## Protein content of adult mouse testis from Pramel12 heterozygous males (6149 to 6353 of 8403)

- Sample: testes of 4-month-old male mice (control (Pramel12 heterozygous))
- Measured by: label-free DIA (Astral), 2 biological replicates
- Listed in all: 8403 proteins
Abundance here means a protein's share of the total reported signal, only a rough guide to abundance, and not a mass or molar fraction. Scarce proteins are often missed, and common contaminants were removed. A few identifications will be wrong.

| gene | accession | protein | amount (ppm) | detected in |
| --- | --- | --- | --- | --- |
| Epb41l1 | Q9Z2H5 | Band 4.1-like protein 1 | 14 | 2/2 |
| Cfap107 | Q4KKZ1 | Cilia- and flagella-associated protein 107 | 14 | 2/2 |
| Timm22 | Q9CQ85 | Mitochondrial import inner membrane translocase subunit Tim22 | 14 | 2/2 |
| Gab1 | Q9QYY0 | GRB2-associated-binding protein 1 | 14 | 2/2 |
| Rbl1 | Q64701 | Retinoblastoma-like protein 1 | 14 | 2/2 |
| Dhps | Q3TXU5 | Deoxyhypusine synthase | 14 | 2/2 |
| Rxylt1 | Q8VDX6 | Ribitol-5-phosphate xylosyltransferase 1 | 14 | 2/2 |
| Hoatz | Q80Y73 | Cilia- and flagella-associated protein HOATZ | 14 | 2/2 |
| Cox16 | Q9CR63 | Cytochrome c oxidase assembly protein COX16 homolog, mitochondrial | 14 | 2/2 |
| Akap13 | E9Q394 | A-kinase anchor protein 13 | 14 | 2/2 |
| Qrich2 | Q3V2A7 | Glutamine-rich protein 2 | 14 | 2/2 |
| Dnajc1 | Q61712 | DnaJ homolog subfamily C member 1 | 14 | 2/2 |
| Haus5 | Q9D786 | HAUS augmin-like complex subunit 5 | 14 | 2/2 |
| Ctdspl2 | Q8BG15 | CTD small phosphatase-like protein 2 | 14 | 2/2 |
| Spata45 | Q9CVW4 | Spermatogenesis-associated protein 45 | 14 | 2/2 |
| Cep350 | E9Q309 | Centrosome-associated protein 350 | 14 | 2/2 |
| Med4 | Q9CQA5 | Mediator of RNA polymerase II transcription subunit 4 | 14 | 2/2 |
| Ttc39a | A2ACP1 | Tetratricopeptide repeat protein 39A | 14 | 2/2 |
| Cmtm3 | Q99LJ5 | CKLF-like MARVEL transmembrane domain-containing protein 3 | 14 | 2/2 |
| Cdk13 | Q69ZA1 | Cyclin-dependent kinase 13 | 14 | 2/2 |
| Luzp1 | Q8R4U7 | Leucine zipper protein 1 | 14 | 2/2 |
| Smug1 | Q6P5C5 | Single-strand selective monofunctional uracil DNA glycosylase | 14 | 2/2 |
| Msl1 | Q6PDM1 | Male-specific lethal 1 homolog | 14 | 2/2 |
| CA050_MOUSE | Q5EBG8 | Uncharacterized protein C1orf50 homolog | 14 | 2/2 |
| Terf2 | O35144 | Telomeric repeat-binding factor 2 | 14 | 2/2 |
| Vps72 | Q62481 | Vacuolar protein sorting-associated protein 72 homolog | 14 | 2/2 |
| Klhl9 | Q6ZPT1 | Kelch-like protein 9 | 14 | 2/2 |
| Spmip1 | B9EJX3 | Protein SPMIP1 | 14 | 2/2 |
| Ccdc87 | Q8CDL9 | Coiled-coil domain-containing protein 87 | 14 | 2/2 |
| Ccdc138 | Q0VF22 | Coiled-coil domain-containing protein 138 | 14 | 2/2 |
| Rab34 | Q64008 | Ras-related protein Rab-34 | 14 | 2/2 |
| Tm2d2 | Q8R0I4 | TM2 domain-containing protein 2 | 14 | 2/2 |
| Cd63 | P41731 | CD63 antigen | 14 | 2/2 |
| Smg8 | Q8VE18 | Nonsense-mediated mRNA decay factor SMG8 | 14 | 2/2 |
| Dpp7 | Q9ET22 | Dipeptidyl peptidase 2 | 14 | 2/2 |
| Cep135 | Q6P5D4 | Centrosomal protein of 135 kDa | 14 | 2/2 |
| Cers5 | Q9D6K9 | Ceramide synthase 5 | 14 | 2/2 |
| Hexim1 | Q8R409 | Protein HEXIM1 | 14 | 2/2 |
| Slc25a32 | Q8BMG8 | Solute carrier family 25 member 32 | 14 | 2/2 |
| Pdcl | Q9DBX2 | Phosducin-like protein | 14 | 2/2 |
| Porcn | Q9JJJ7 | Protein-serine O-palmitoleoyltransferase porcupine | 14 | 2/2 |
| Med23 | Q80YQ2 | Mediator of RNA polymerase II transcription subunit 23 | 14 | 2/2 |
| Sanbr | Q68FF0 | SANT and BTB domain regulator of class switch recombination | 14 | 2/2 |
| Rasa2 | P58069 | Ras GTPase-activating protein 2 | 14 | 2/2 |
| Slc25a22 | Q9D6M3 | Mitochondrial glutamate carrier 1 | 14 | 2/2 |
| Hmbox1 | Q8BJA3 | Homeobox-containing protein 1 | 14 | 2/2 |
| Ttc19 | Q8CC21 | Tetratricopeptide repeat protein 19, mitochondrial | 14 | 2/2 |
| Polr3c | Q9D483 | DNA-directed RNA polymerase III subunit RPC3 | 14 | 2/2 |
| Plekha8 | Q80W71 | Pleckstrin homology domain-containing family A member 8 | 14 | 2/2 |
| Bclaf3 | A2AG58 | BCLAF1 and THRAP3 family member 3 | 14 | 2/2 |
| Utp4 | Q8R2N2 | U3 small nucleolar RNA-associated protein 4 homolog | 14 | 2/2 |
| Stam | P70297 | Signal transducing adapter molecule 1 | 14 | 2/2 |
| Dmac2 | Q9D7K5 | Distal membrane-arm assembly complex protein 2 | 14 | 2/2 |
| Helz | Q6DFV5 | Probable helicase with zinc finger domain | 14 | 2/2 |
| Phax | Q9JJT9 | Phosphorylated adapter RNA export protein | 14 | 2/2 |
| Plekhm2 | Q80TQ5 | Pleckstrin homology domain-containing family M member 2 | 14 | 2/2 |
| Itpk1 | Q8BYN3 | Inositol-tetrakisphosphate 1-kinase | 14 | 2/2 |
| Clec12b | Q149M0 | C-type lectin domain family 12 member B | 14 | 2/2 |
| Recql5 | Q8VID5 | ATP-dependent DNA helicase Q5 | 14 | 2/2 |
| Znf451 | Q8C0P7 | E3 SUMO-protein ligase ZNF451 | 14 | 2/2 |
| Gripap1 | Q8VD04 | GRIP1-associated protein 1 | 14 | 2/2 |
| Stx6 | Q9JKK1 | Syntaxin-6 | 14 | 2/2 |
| Gpn1 | Q8VCE2 | GPN-loop GTPase 1 | 14 | 2/2 |
| Mak | Q04859 | Serine/threonine-protein kinase MAK | 14 | 2/2 |
| Parp2 | O88554 | Poly [ADP-ribose] polymerase 2 | 14 | 2/2 |
| Pon1 | P52430 | Serum paraoxonase/arylesterase 1 | 14 | 2/2 |
| Gnl3 | Q8CI11 | Guanine nucleotide-binding protein-like 3 | 14 | 2/2 |
| Sncb | Q91ZZ3 | Beta-synuclein | 14 | 2/2 |
| Mzt2 | Q9CQ25 | Mitotic-spindle organizing protein 2 | 14 | 2/2 |
| Tbc1d32 | Q3URV1 | Protein broad-minded | 14 | 2/2 |
| Nab2 | Q61127 | NGFI-A-binding protein 2 | 14 | 2/2 |
| Cfap144 | Q5NC57 | Cilia- and flagella-associated protein 144 | 14 | 2/2 |
| Abhd3 | Q91ZH7 | Phospholipase ABHD3 | 14 | 2/2 |
| Bmp2k | Q91Z96 | BMP-2-inducible protein kinase | 14 | 2/2 |
| Anapc13 | Q8R034 | Anaphase-promoting complex subunit 13 | 14 | 1/2 |
| Trip6 | Q9Z1Y4 | Thyroid receptor-interacting protein 6 | 14 | 2/2 |
| Lrriq1 | Q0P5X1 | Leucine-rich repeat- and IQ domain-containing protein 1 | 14 | 2/2 |
| Snx33 | Q4VAA7 | Sorting nexin-33 | 14 | 2/2 |
| CK098_MOUSE | Q9D937 | Uncharacterized protein C11orf98 homolog | 14 | 2/2 |
| Bcl2l1 | Q64373 | Bcl-2-like protein 1 | 14 | 2/2 |
| Slc12a4 | Q9JIS8 | Solute carrier family 12 member 4 | 14 | 2/2 |
| Cacul1 | Q8R0X2 | CDK2-associated and cullin domain-containing protein 1 | 14 | 2/2 |
| Ercc1 | P07903 | DNA excision repair protein ERCC-1 | 14 | 2/2 |
| Gbp2 | Q9Z0E6 | Guanylate-binding protein 2 | 14 | 2/2 |
| Chchd7 | Q8K2Q5 | Coiled-coil-helix-coiled-coil-helix domain-containing protein 7 | 14 | 2/2 |
| Noxred1 | Q9D3S5 | NADP-dependent oxidoreductase domain-containing protein 1 | 14 | 2/2 |
| Pum2 | Q80U58 | Pumilio homolog 2 | 14 | 2/2 |
| Spns1 | Q8R0G7 | Protein spinster homolog 1 | 14 | 2/2 |
| Cbll1 | Q9JIY2 | E3 ubiquitin-protein ligase Hakai | 14 | 2/2 |
| Mical1 | Q8VDP3 | [F-actin]-monooxygenase MICAL1 | 14 | 2/2 |
| Ppfia2 | Q8BSS9 | Liprin-alpha-2 | 14 | 2/2 |
| Riiad1 | Q3KNY5 | RIIa domain-containing protein 1 | 14 | 2/2 |
| Arid1b | E9Q4N7 | AT-rich interactive domain-containing protein 1B | 14 | 2/2 |
| Poglut1 | Q8BYB9 | Protein O-glucosyltransferase 1 | 14 | 2/2 |
| Bbox1 | Q924Y0 | Gamma-butyrobetaine dioxygenase | 14 | 2/2 |
| Dync1i1 | O88485 | Cytoplasmic dynein 1 intermediate chain 1 | 14 | 2/2 |
| Catsper2 | A2ARP9 | Cation channel sperm-associated protein 2 | 14 | 2/2 |
| Clec3b | P43025 | Tetranectin | 14 | 2/2 |
| Trim13 | Q9CYB0 | E3 ubiquitin-protein ligase TRIM13 | 14 | 2/2 |
| Rad51 | Q08297 | DNA repair protein RAD51 homolog 1 | 14 | 2/2 |
| Ankrd61 | Q9CQM6 | Ankyrin repeat domain-containing protein 61 | 14 | 2/2 |
| Ppp3cb | P48453 | Serine/threonine-protein phosphatase 2B catalytic subunit beta isoform | 14 | 2/2 |
| Odr4 | Q4PJX1 | Protein odr-4 homolog | 14 | 2/2 |
| Fam210a | Q8BGY7 | Protein FAM210A | 14 | 2/2 |
| Dsn1 | Q9CYC5 | Kinetochore-associated protein DSN1 homolog | 14 | 2/2 |
| Spsb2 | O88838 | SPRY domain-containing SOCS box protein 2 | 14 | 2/2 |
| Irak1bp1 | Q9ESJ7 | Interleukin-1 receptor-associated kinase 1-binding protein 1 | 14 | 2/2 |
| Commd6 | Q3V4B5 | COMM domain-containing protein 6 | 13 | 2/2 |
| Ubxn8 | Q9QZ49 | UBX domain-containing protein 8 | 13 | 2/2 |
| Isoc2b | Q9DCC7 | Isochorismatase domain-containing protein 2B | 13 | 2/2 |
| Smg5 | Q6ZPY2 | Nonsense-mediated mRNA decay factor SMG5 | 13 | 2/2 |
| Cfp | P11680 | Properdin | 13 | 2/2 |
| Slc35f6 | Q8VE96 | Solute carrier family 35 member F6 | 13 | 2/2 |
| Abca1 | P41233 | Phospholipid-transporting ATPase ABCA1 | 13 | 2/2 |
| Fhl3 | Q9R059 | Four and a half LIM domains protein 3 | 13 | 2/2 |
| Clip4 | Q8CI96 | CAP-Gly domain-containing linker protein 4 | 13 | 2/2 |
| Tmcc3 | Q8R310 | Transmembrane and coiled-coil domain protein 3 | 13 | 2/2 |
| Cfap53 | Q9D439 | Cilia- and flagella-associated protein 53 | 13 | 2/2 |
| Mical3 | Q8CJ19 | [F-actin]-monooxygenase MICAL3 | 13 | 2/2 |
| Cisd3 | B1AR13 | CDGSH iron-sulfur domain-containing protein 3, mitochondrial | 13 | 2/2 |
| Slc25a51 | Q5HZI9 | Mitochondrial nicotinamide adenine dinucleotide transporter SLC25A51 | 13 | 2/2 |
| Opa3 | Q505D7 | Optic atrophy 3 protein homolog | 13 | 2/2 |
| Faap100 | A2ACJ2 | Fanconi anemia core complex-associated protein 100 | 13 | 2/2 |
| Mrpl23 | O35972 | Large ribosomal subunit protein uL23m | 13 | 2/2 |
| Lrrc43 | Q3V0L5 | Leucine-rich repeat-containing protein 43 | 13 | 2/2 |
| B4galt7 | Q8R087 | Beta-1,4-galactosyltransferase 7 | 13 | 2/2 |
| Lipt2 | Q9D009 | Octanoyl-[acyl-carrier-protein]:protein N-octanoyltransferase LIPT2, mitochondrial | 13 | 2/2 |
| Plod2 | Q9R0B9 | Procollagen-lysine,2-oxoglutarate 5-dioxygenase 2 | 13 | 2/2 |
| Renbp | P82343 | N-acylglucosamine 2-epimerase | 13 | 2/2 |
| Morn5 | Q9DAI9 | MORN repeat-containing protein 5 | 13 | 2/2 |
| Stpg4 | Q9DAG5 | Protein STPG4 | 13 | 2/2 |
| Uaca | Q8CGB3 | Uveal autoantigen with coiled-coil domains and ankyrin repeats | 13 | 2/2 |
| Ptpn21 | Q62136 | Tyrosine-protein phosphatase non-receptor type 21 | 13 | 2/2 |
| Coq5 | Q9CXI0 | 2-methoxy-6-polyprenyl-1,4-benzoquinol methylase, mitochondrial | 13 | 2/2 |
| Stat2 | Q9WVL2 | Signal transducer and activator of transcription 2 | 13 | 2/2 |
| Sh2d4a | Q9D7V1 | SH2 domain-containing protein 4A | 13 | 2/2 |
| Plin4 | O88492 | Perilipin-4 | 13 | 2/2 |
| Haus7 | Q8BKT8 | HAUS augmin-like complex subunit 7 | 13 | 2/2 |
| Ndor1 | A2AI05 | NADPH-dependent diflavin oxidoreductase 1 | 13 | 2/2 |
| Cux1 | P53564 | Homeobox protein cut-like 1 | 13 | 2/2 |
| Pou5f2 | Q9DAC9 | POU domain, class 5, transcription factor 2 | 13 | 2/2 |
| Gpalpp1 | Q69ZC8 | GPALPP motifs-containing protein 1 | 13 | 2/2 |
| Irf2bp1 | Q8R3Y8 | Interferon regulatory factor 2-binding protein 1 | 13 | 2/2 |
| Plekha7 | Q3UIL6 | Pleckstrin homology domain-containing family A member 7 | 13 | 2/2 |
| Med26 | Q7TN02 | Mediator of RNA polymerase II transcription subunit 26 | 13 | 2/2 |
| Cdkl2 | Q9QUK0 | Cyclin-dependent kinase-like 2 | 13 | 2/2 |
| Svil | Q8K4L3 | Supervillin | 13 | 2/2 |
| Ss18 | Q62280 | Protein SSXT | 13 | 2/2 |
| Ncapg2 | Q6DFV1 | Condensin-2 complex subunit G2 | 13 | 2/2 |
| Map7d1 | A2AJI0 | MAP7 domain-containing protein 1 | 13 | 2/2 |
| Pml | Q60953 | Protein PML | 13 | 2/2 |
| Cfap95 | Q9CQC3 | Cilia- and flagella-associated protein 95 | 13 | 2/2 |
| Psmb8 | P28063 | Proteasome subunit beta type-8 | 13 | 2/2 |
| Rrp1 | P56183 | Ribosomal RNA processing protein 1 homolog A | 13 | 2/2 |
| Itgb3bp | Q9CQ82 | Centromere protein R | 13 | 2/2 |
| Bcr | Q6PAJ1 | Breakpoint cluster region protein | 13 | 2/2 |
| Gpatch2 | Q7TQC7 | G patch domain-containing protein 2 | 13 | 2/2 |
| Reps2 | Q80XA6 | RalBP1-associated Eps domain-containing protein 2 | 13 | 2/2 |
| Stk38l | Q7TSE6 | Serine/threonine-protein kinase 38-like | 13 | 2/2 |
| Uhrf1 | Q8VDF2 | E3 ubiquitin-protein ligase UHRF1 | 13 | 2/2 |
| Aktip | Q64362 | AKT-interacting protein | 13 | 2/2 |
| Ptk7 | Q8BKG3 | Inactive tyrosine-protein kinase 7 | 13 | 2/2 |
| Fam76b | Q80XP8 | Protein FAM76B | 13 | 2/2 |
| Ints15 | Q8BGA7 | Integrator complex subunit 15 | 13 | 2/2 |
| Nubpl | Q9CWD8 | Iron-sulfur cluster transfer protein NUBPL | 13 | 2/2 |
| Saraf | Q8R3Q0 | Store-operated calcium entry-associated regulatory factor | 13 | 2/2 |
| Pip4k2a | O70172 | Phosphatidylinositol 5-phosphate 4-kinase type-2 alpha | 13 | 2/2 |
| Dpy19l3 | Q71B07 | Protein C-mannosyl-transferase DPY19L3 | 13 | 2/2 |
| Cimip2c | Q9DAS2 | Ciliary microtubule inner protein 2C | 13 | 2/2 |
| Zzef1 | Q5SSH7 | Zinc finger ZZ-type and EF-hand domain-containing protein 1 | 13 | 2/2 |
| Ccer1 | Q9CQL2 | Coiled-coil domain-containing glutamate-rich protein 1 | 13 | 2/2 |
| Ktn1 | Q61595 | Kinectin | 13 | 2/2 |
| Shc1 | P98083 | SHC-transforming protein 1 | 13 | 2/2 |
| KV5A6_MOUSE | P01638 | Ig kappa chain V-V region L6 | 13 | 2/2 |
| Nat8f5 | Q9QXS8 | Probable N-acetyltransferase family 8 member 5 | 13 | 2/2 |
| Kbtbd11 | Q8BNW9 | Kelch repeat and BTB domain-containing protein 11 | 13 | 2/2 |
| Brpf3 | B2KF05 | Bromodomain and PHD finger-containing protein 3 | 13 | 2/2 |
| Ndufaf5 | A2APY7 | Arginine-hydroxylase NDUFAF5, mitochondrial | 13 | 2/2 |
| Nabp1 | Q8BGW5 | SOSS complex subunit B2 | 13 | 2/2 |
| Csnk2a2ip | Q8CH19 | Casein kinase II subunit alpha'-interacting protein | 13 | 2/2 |
| Commd8 | Q9CZG3 | COMM domain-containing protein 8 | 13 | 2/2 |
| Rfc1 | P35601 | Replication factor C subunit 1 | 13 | 2/2 |
| Cntfr | O88507 | Ciliary neurotrophic factor receptor subunit alpha | 13 | 2/2 |
| Mtcl2 | E1U8D0 | Microtubule cross-linking factor 2 | 13 | 2/2 |
| Clec10a | P49300 | C-type lectin domain family 10 member A | 13 | 2/2 |
| Depdc5 | P61460 | GATOR1 complex protein DEPDC5 | 13 | 2/2 |
| Fkbp15 | Q6P9Q6 | FK506-binding protein 15 | 13 | 2/2 |
| Rragb | Q6NTA4 | Ras-related GTP-binding protein B | 13 | 2/2 |
| Mtmr14 | Q8VEL2 | Phosphatidylinositol-3,5-bisphosphate 3-phosphatase MTMR14 | 13 | 2/2 |
| Crls1 | Q80ZM8 | Cardiolipin synthase (CMP-forming) | 13 | 2/2 |
| Mpeg1 | A1L314 | Macrophage-expressed gene 1 protein | 13 | 2/2 |
| Ndufaf3 | Q9JKL4 | NADH dehydrogenase [ubiquinone] 1 alpha subcomplex assembly factor 3 | 13 | 2/2 |
| Islr | Q6GU68 | Immunoglobulin superfamily containing leucine-rich repeat protein | 13 | 2/2 |
| Efemp2 | Q9WVJ9 | EGF-containing fibulin-like extracellular matrix protein 2 | 13 | 2/2 |
| Cyth1 | Q9QX11 | Cytohesin-1 | 13 | 2/2 |
| Tmem249 | A0A2R8VHF7 | Cation channel sperm-associated auxiliary subunit TMEM249 | 13 | 2/2 |
| Foxo3 | Q9WVH4 | Forkhead box protein O3 | 13 | 2/2 |
| Slc30a3 | P97441 | Probable proton-coupled zinc antiporter SLC30A3 | 13 | 2/2 |
| Cttnbp2 | B9EJA2 | Cortactin-binding protein 2 | 13 | 2/2 |
| Rnf121 | Q8R1Z9 | E3 ubiquitin ligase Rnf121 | 13 | 2/2 |
| Acsl5 | Q8JZR0 | Long-chain-fatty-acid--CoA ligase 5 | 13 | 2/2 |
| Rbm38 | Q62176 | RNA-binding protein 38 | 13 | 2/2 |
| Mpg | Q04841 | DNA-3-methyladenine glycosylase | 13 | 2/2 |
| C1galt1 | Q9JJ06 | Glycoprotein-N-acetylgalactosamine 3-beta-galactosyltransferase 1 | 13 | 2/2 |
| Ltv1 | Q6NSQ7 | Protein LTV1 homolog | 13 | 2/2 |